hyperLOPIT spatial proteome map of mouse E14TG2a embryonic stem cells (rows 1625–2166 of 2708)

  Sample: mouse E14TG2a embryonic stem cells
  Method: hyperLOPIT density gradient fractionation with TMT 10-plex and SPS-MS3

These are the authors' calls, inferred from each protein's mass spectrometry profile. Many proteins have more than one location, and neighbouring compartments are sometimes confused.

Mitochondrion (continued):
Gene	Accession	Note
Mrps28	Q9CY16	
Mrps30	Q9D0G0	
Mrps31	Q61733	
Mrps33	Q9D2R8	
Mrps35	Q8BJZ4	
Mrps5	Q99N87	
Mrps6	P58064	
Mrps7	Q80X85	
Mrps9	Q9D7N3	
Mrrf	Q9D6S7	
Mt-Cyb	P00158	
Mtarc2	Q922Q1	
Mtatp8	P03930	
Mtch1	Q791T5	
Mtch2	Q791V5	
Mtco1	P00397	
Mtco2	P00405	
Mterf1a	Q8CHZ9	
Mterf3	Q8R3J4	
Mtfp1	Q9CRB8	
Mtfr1	Q99MB2	
Mtfr1l	Q9CWE0	
Mtg1	Q8R2R6	
Mthfd1l	Q3V3R1	
Mthfd2	P18155	
Mtif2	Q91YJ5	
Mtnd1	P03888	
Mtnd5	P03921	
Mto1	Q923Z3	
Mtpap	Q9D0D3	
Mtres1	Q9CQF4	
Mtx1	P47802	
Mtx2	O88441	
Nadk2	Q8C5H8	
Naxd	Q9CZ42	
Naxe	Q8K4Z3	
Ndufa10	Q99LC3	
Ndufa11	Q9D8B4	
Ndufa12	Q7TMF3	
Ndufa13	Q9ERS2	
Ndufa2	Q9CQ75	
Ndufa3	Q9CQ91	
Ndufa4	Q62425	
Ndufa4l2	Q4FZG9	
Ndufa5	Q9CPP6	
Ndufa6	Q9CQZ5	
Ndufa7	Q9Z1P6	
Ndufa8	Q9DCJ5	
Ndufa9	Q9DC69	
Ndufab1	Q9CR21	
Ndufaf1	Q9CWX2	
Ndufaf2	Q59J78	
Ndufaf3	Q9JKL4	
Ndufaf4	Q9D1H6	
Ndufaf5	A2APY7	
Ndufaf6	A2AIL4	
Ndufaf7	Q9CWG8	
Ndufb10	Q9DCS9	
Ndufb11	O09111	
Ndufb3	Q9CQZ6	
Ndufb4	Q9CQC7	
Ndufb5	Q9CQH3	
Ndufb6	Q3UIU2	
Ndufb7	Q9CR61	
Ndufb8	Q9D6J5	
Ndufb9	Q9CQJ8	
Ndufc2	Q9CQ54	
Ndufs1	Q91VD9	
Ndufs2	Q91WD5	
Ndufs3	Q9DCT2	
Ndufs4	Q9CXZ1	
Ndufs5	Q99LY9	
Ndufs6	P52503	
Ndufs7	Q9DC70	
Ndufs8	Q8K3J1	
Ndufv1	Q91YT0	
Ndufv2	Q9D6J6	
Ndufv3	Q8BK30	
Nfs1	Q9Z1J3	
Nfu1	Q9QZ23	
Ngrn	Q99KS2	
Nipsnap1	O55125	
Nipsnap2	O55126	
Nipsnap3b	Q9CQE1	UniProt's location: cytoplasm and cytosol
Nln	Q91YP2	
Nnt	Q61941	
Noa1	Q9JJG9	
Nsun4	Q9CZ57	
Nubpl	Q9CWD8	
Oat	P29758	
Ociad1	Q9CRD0	UniProt's location: endosome
Ogdh	Q60597	
Opa1	P58281	
Oxa1l	Q8BGA9	
Oxct1	Q9D0K2	
Oxnad1	Q8VE38	
Pam16	Q9CQV1	
Parl	Q5XJY4	
Pars2	Q8CFI5	
Pc	Q05920	
Pcca	Q91ZA3	
Pccb	Q99MN9	
Pck2	Q8BH04	
Pdha1	P35486	
Pdhb	Q9D051	
Pdhx	Q8BKZ9	
Pdk1	Q8BFP9	
Pdk3	Q922H2	
Pdpr	Q7TSQ8	
Pet117	P0DJF2	
Phb1	P67778	
Phb2	O35129	
Pisd	Q8BSF4	
Pitrm1	Q8K411	
Pmpca	Q9DC61	
Pmpcb	Q9CXT8	
Pnkd	Q69ZP3	
Pnpt1	Q8K1R3	
Poldip2	Q91VA6	
Polrmt	Q8BKF1	
Ppa2	Q91VM9	
Ppif	Q99KR7	
Ppox	P51175	
Prdx3	P20108	
Prdx5	P99029	
Prepl	Q8C167	UniProt's location: cytoplasm and cytosol
Prodh	Q9WU79	
Prorp	Q8JZY4	
Ptcd1	Q8C2E4	
Ptcd2	Q8R3K3	
Ptcd3	Q14C51	
Ptges2	Q8BWM0	UniProt's location: Golgi and nucleus
Ptpmt1	Q66GT5	
Ptrh2	Q8R2Y8	
Pusl1	A2ADA5	
Pycr1	Q922W5	
Pycr2	Q922Q4	
Qrsl1	Q9CZN8	
Rars2	Q3U186	
Rbfa	Q6P3B9	
Rcc1l	Q9CYF5	
Rdh13	Q8CEE7	
Rexo2	Q9D8S4	
Rhot1	Q8BG51	
Rhot2	Q8JZN7	
Rmdn3	Q3UJU9	
Rmnd1	Q8CI78	
Rpusd3	Q14AI6	
Rpusd4	Q9CWX4	
Rtn4ip1	Q924D0	
Samm50	Q8BGH2	
Sars2	Q9JJL8	
Sco1	Q5SUC9	
Sco2	Q8VCL2	
Sdha	Q8K2B3	
Sdhaf2	Q8C6I2	
Sdhaf4	Q8BTE0	
Sdhb	Q9CQA3	
Sdhc	Q9CZB0	
Sdhd	Q9CXV1	
Sfxn1	Q99JR1	
Slc25a10	Q9QZD8	
Slc25a11	Q9CR62	
Slc25a12	Q8BH59	
Slc25a13	Q9QXX4	
Slc25a15	Q9WVD5	
Slc25a16	Q8C0K5	
Slc25a19	Q9DAM5	
Slc25a20	Q9Z2Z6	
Slc25a22	Q9D6M3	
Slc25a25	A2ASZ8	
Slc25a3	Q8VEM8	
Slc25a31	Q3V132	
Slc25a4	P48962	
Slc25a5	P51881	
Slirp	Q9D8T7	
Sod2	P09671	
Spg7	Q3ULF4	
Spryd4	Q91WK1	
Stoml2	Q99JB2	
Sucla2	Q9Z2I9	
Suclg1	Q9WUM5	
Suclg2	Q9Z2I8	
Supv3l1	Q80YD1	
Synj2bp	Q9D6K5	
Taco1	Q8K0Z7	
Tamm41	Q3TUH1	
Tars2	Q3UQ84	
Tbrg4	Q91YM4	
Tdh	Q8K3F7	
Tefm	Q5SSK3	
Tfam	P40630	
Tfb1m	Q8JZM0	
Thnsl1	Q8BH55	
Timm10	P62073	
Timm10b	Q9WV96	
Timm13	P62075	
Timm17a	Q9Z0V8	
Timm17b	Q9Z0V7	
Timm22	Q9CQ85	
Timm23	Q9WTQ8	
Timm29	Q8BGX2	
Timm44	O35857	
Timm50	Q9D880	
Timm8a1	Q9WVA2	
Timm8b	P62077	
Timm9	Q9WV98	
Timmdc1	Q8BUY5	
Tmem11	Q8BK08	
Tmem160	Q9D938	
Tmem186	Q9CR76	
Tomm20	Q9DCC8	
Tomm22	Q9CPQ3	
Tomm40	Q9QYA2	
Tomm40l	Q9CZR3	
Tomm5	B1AXP6	
Tomm6	Q9CQN3	
Tomm70	Q9CZW5	
Trap1	Q9CQN1	
Triap1	Q9D8Z2	
Trmt10c	Q3UFY8	
Trmu	Q9DAT5	
Trnt1	Q8K1J6	
Tsfm	Q9CZR8	
Tst	P52196	
Tufm	Q8BFR5	
Twnk	Q8CIW5	
Txn2	P97493	
Uqcc1	Q9CWU6	
Uqcc2	Q9CQY6	
Uqcr10	Q8R1I1	
Uqcr11	Q9CPX8	
Uqcrb	Q9D855	
Uqcrc1	Q9CZ13	
Uqcrc2	Q9DB77	
Uqcrfs1	Q9CR68	
Uqcrh	P99028	
Uqcrq	Q9CQ69	
Vars2	Q3U2A8	
Vdac1	Q60932	
Vdac2	Q60930	
Vdac3	Q60931	
Vwa8	Q8CC88	
Wars2	Q9CYK1	
Xpnpep3	B7ZMP1	
Yars2	Q8BYL4	
Yme1l1	O88967	
mt-Co3	P00416	
mt-Nd2	P03893	
mt-Nd3	P03899	

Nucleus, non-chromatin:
Gene name	Accession	Note
Aatf	Q9JKX4	
Abt1	Q9QYL7	
Acin1	Q9JIX8	
Aen	Q9CZI9	
Alkbh5	Q3TSG4	
Alyref	O08583	
Api5	O35841	
Aqr	Q8CFQ3	
Bcas2	Q9D287	
Bop1	P97452	
Brix1	Q9DCA5	
Bub3	Q9WVA3	
Bud31	Q6PGH1	
Bysl	O54825	
Ccar1	Q8CH18	UniProt's location: cytoplasm and perinuclear region
Ccdc12	Q8R344	
Ccdc86	Q9JJ89	
Ccnk	O88874	
Cdc40	Q9DC48	
Cdc5l	Q6A068	
Cdk12	Q14AX6	
Cdkn2aip	Q8BI72	
Cebpz	P53569	
Celf1	P28659	
Champ1	Q8K327	
Cherp	Q8CGZ0	UniProt's location: cytoplasm and perinuclear region
Cirbp	P60824	
Cmss1	Q9CZT6	
Cpsf1	Q9EPU4	
Cpsf2	O35218	
Cpsf3	Q9QXK7	
Cpsf6	Q6NVF9	
Cpsf7	Q8BTV2	
Crnkl1	P63154	
Cstf1	Q99LC2	
Cstf2	Q8BIQ5	
Cstf2t	Q8C7E9	
Cstf3	Q99LI7	
Cwc15	Q9JHS9	
Cwc22	Q8C5N3	
Dazap1	Q9JII5	
Dcaf13	Q6PAC3	
Ddx10	Q80Y44	
Ddx17	Q501J6	
Ddx18	Q8K363	
Ddx21	Q9JIK5	
Ddx24	Q9ESV0	
Ddx27	Q921N6	
Ddx39a	Q8VDW0	
Ddx39b	Q9Z1N5	
Ddx41	Q91VN6	
Ddx42	Q810A7	
Ddx47	Q9CWX9	
Ddx49	Q4FZF3	
Ddx5	Q61656	
Ddx50	Q99MJ9	
Ddx51	Q6P9R1	
Ddx52	Q8K301	
Ddx54	Q8K4L0	
Ddx56	Q9D0R4	
Dgcr8	Q9EQM6	
Dhx15	O35286	
Dhx33	Q80VY9	
Dhx8	A2A4P0	
Dido1	Q8C9B9	
Dkc1	Q9ESX5	
Dnajc17	Q91WT4	
Dnttip2	Q8R2M2	
Ebna1bp2	Q9D903	
Eftud2	O08810	
Eif4a3	Q91VC3	
Elavl1	P70372	
Emg1	O35130	
Enox1	Q8BHR2	UniProt's location: cell membrane and secreted
Ercc3	P49135	
Erh	P84089	
Esf1	Q3V1V3	
Ewsr1	Q61545	
Exosc10	P56960	
Exosc2	Q8VBV3	
Exosc3	Q7TQK4	
Exosc4	Q921I9	
Exosc5	Q9CRA8	
Exosc7	Q9D0M0	
Exosc8	Q9D753	
Exosc9	Q9JHI7	
Fam76b	Q80XP8	
Fbl	P35550	
Fcf1	Q9CTH6	
Fip1l1	Q9D824	
Fsaf1	Q8CIL4	
Ftsj3	Q9DBE9	
Fubp1	Q91WJ8	
Fus	P56959	
Gar1	Q9CY66	
Gnl2	Q99LH1	
Gnl3	Q8CI11	
Gtf2h1	Q9DBA9	
Gtpbp4	Q99ME9	
Hnrnpa0	Q9CX86	
Hnrnpa1	P49312	
Hnrnpa3	Q8BG05	
Hnrnpab	Q99020	
Hnrnpd	Q60668	
Hnrnph1	O35737	
Hnrnph2	P70333	
Hnrnpk	P61979	
Hnrnpll	Q921F4	
Hnrnpm	Q9D0E1	
Hnrnpu	Q8VEK3	
Hnrnpul2	Q00PI9	
Ik	Q9Z1M8	
Ilf2	Q9CXY6	
Ilf3	Q9Z1X4	
Ilkap	Q8R0F6	UniProt's location: cytoplasm
Imp3	Q921Y2	
Imp4	Q8VHZ7	
IntS13	Q8QZV7	
Ints1	Q6P4S8	
Ints12	Q9D168	
Ints14	Q8R3P6	
Ints2	Q80UK8	
Ints3	Q7TPD0	
Ints4	Q8CIM8	
Ints7	Q7TQK1	
Ints9	Q8K114	
Isg20l2	Q3U1G5	
Isy1	Q69ZQ2	
Jmjd1c	Q69ZK6	
Khdc4	Q3TCX3	
Khdrbs1	Q60749	
Khsrp	Q3U0V1	
Kif20a	P97329	UniProt's location: Golgi and cytoplasm
Kin	Q8K339	
Knop1	Q9Z2Q2	
Kri1	Q8VDQ9	
Krr1	Q8BGA5	
Las1l	A2BE28	
Leng8	Q8CBY3	
Lsm6	P62313	
Luc7l3	Q5SUF2	
Lyar	Q08288	
Magoh	P61327	
Mak16	Q8BGS0	
Mcm3ap	Q9WUU9	
Med1	Q925J9	
Med10	Q9CXU0	
Med15	Q924H2	
Med17	Q8VCD5	
Med8	Q9D7W5	
Mphosph10	Q810V0	
Mphosph6	Q9D1Q1	
Mrto4	Q9D0I8	
Mtrex	Q9CZU3	
Mybbp1a	Q7TPV4	
Myef2	Q8C854	
Nat10	Q8K224	
Ncbp1	Q3UYV9	
Ncbp2	Q9CQ49	
Ncbp3	Q8BZR9	
Ncoa5	Q91W39	
Ngdn	Q9DB96	
Nhp2	Q9CRB2	
Nifk	Q91VE6	
Nip7	Q9CXK8	
Nkrf	Q8BY02	
Noc2l	Q9WV70	
Noc3l	Q8VI84	
Noc4l	Q8BHY2	
Nol10	Q5RJG1	
Nol11	Q8BJW5	
Nol6	Q8R5K4	
Nol7	Q9D7Z3	
Nol8	Q3UHX0	
Nol9	Q3TZX8	
Nom1	Q3UFM5	
Nono	Q99K48	
Nop14	Q8R3N1	
Nop16	Q9CPT5	
Nop2	Q922K7	
Nop56	Q9D6Z1	
Nop58	Q6DFW4	
Nsa2	Q9CR47	
Nudt16l1	Q8VHN8	
Nudt21	Q9CQF3	
Nup54	Q8BTS4	
Nup93	Q8BJ71	
Nvl	Q9DBY8	
Nxf1	Q99JX7	
Nxt1	Q9QZV9	
Ogt	Q8CGY8	
Pabpn1	Q8CCS6	
Pcid2	Q8BFV2	
Pdcd11	Q6NS46	
Pelp1	Q9DBD5	
Pes1	Q9EQ61	
Phf5a	P83870	
Pinx1	Q9CZX5	
Plrg1	Q922V4	
Pnn	O35691	
Pno1	Q9CPS7	
Poldip3	Q8BG81	
Polr1f	Q78WZ7	
Polr2i	P60898	
Polr2j	O08740	
Ppan	Q91YU8	
Ppie	Q9QZH3	
Ppig	A2AR02	
Ppil2	Q9D787	
Ppp1r10	Q80W00	
Ppp1r8	Q8R3G1	
Ppwd1	Q8CEC6	
Pqbp1	Q91VJ5	
Prkrip1	Q9CWV6	
Proser1	Q5PRE5	
Prp4k	Q61136	
Prpf19	Q99KP6	
Prpf3	Q922U1	
Prpf31	Q8CCF0	
Prpf38a	Q4FK66	
Prpf4	Q9DAW6	
Prpf40a	Q9R1C7	
Prpf6	Q91YR7	
Prpf8	Q99PV0	
Pspc1	Q8R326	
Ptbp1	P17225	
Ptbp2	Q91Z31	
Puf60	Q3UEB3	
Pum3	Q8BKS9	
Pwp2	Q8BU03	
Q3TQI7	Q3TQI7	
Q5XFZ0	Q5XFZ0	
Q922M7	Q922M7	
Qki	Q9QYS9	
Raver1	Q9CW46	
Rbbp6	P97868	
Rbfox2	Q8BP71	
Rbm10	Q99KG3	
Rbm14	Q8C2Q3	
Rbm15b	Q6PHZ5	
Rbm17	Q8JZX4	
Rbm19	Q8R3C6	
Rbm22	Q8BHS3	
Rbm25	B2RY56	
Rbm26	Q6NZN0	
Rbm27	Q5SFM8	
Rbm28	Q8CGC6	
Rbm3	O89086	
Rbm33	Q9CXK9	
Rbm34	Q8C5L7	
Rbm39	Q8VH51	
Rbm42	Q91V81	
Rbm7	Q9CQT2	
Rbm8a	Q9CWZ3	
Rbmx	Q9WV02	
Rbmx2	Q8R0F5	
Rbmxl1	Q91VM5	
Rbpms	Q9WVB0	
Rbpms2	Q8VC52	
Rcl1	Q9JJT0	
Resf1	Q5DTW7	
Rexo4	Q6PAQ4	
Rnps1	Q99M28	
Rpf2	Q9JJ80	
Rpl7l1	Q9D8M4	
Rpp25	Q91WE3	
Rprd1b	Q9CSU0	
Rprd2	Q6NXI6	
Rps19bp1	Q8C6B9	
Rrp1	P56183	
Rrp12	Q6P5B0	
Rrp15	Q9CYX7	
Rrp1b	Q91YK2	
Rrp7a	Q9D1C9	
Rrp8	Q9DB85	
Rrp9	Q91WM3	
Rrs1	Q9CYH6	
Rsl24d1	Q99L28	
Rsrc2	A2RTL5	
Safb	D3YXK2	
Safb2	Q80YR5	
Sap18	O55128	
Sarnp	Q9D1J3	
Sart1	Q9Z315	
Scaf1	Q5U4C3	
Scaf8	Q6DID3	
Senp3	Q9EP97	
Setx	A2AKX3	
Sf1	Q64213	
Sf3a1	Q8K4Z5	
Sf3a2	Q62203	
Sf3a3	Q9D554	